**yars-2 Tyrosine--tRNA ligase in Caenorhabditis elegans**

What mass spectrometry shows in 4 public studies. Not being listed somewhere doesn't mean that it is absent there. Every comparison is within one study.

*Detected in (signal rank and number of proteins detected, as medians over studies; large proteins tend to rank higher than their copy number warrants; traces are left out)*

• whole organism; no. 2500 of 4300 (2 studies, 1900 to 3100)
• whole animal; no. 3100 of 5500 (2 studies, 2300 to 4000)

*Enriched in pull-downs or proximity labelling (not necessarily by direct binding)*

• streptavidin pull-downs from Caenorhabditis elegans worms | UFD-3 TurboID pull-down vs no TurboID control | 6.4-fold (n=3)